## Long-chain-fatty-acid--CoA ligase 5 isoform X1 (acsl5), Danio rerio

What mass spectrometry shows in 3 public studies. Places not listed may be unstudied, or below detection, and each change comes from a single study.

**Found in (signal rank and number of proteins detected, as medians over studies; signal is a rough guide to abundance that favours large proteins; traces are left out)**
gastrointestinal tract; rank 230 of 1700 (1 study)
gut; rank 210 of 480 (1 study)
liver; rank 380 of 700 (1 study)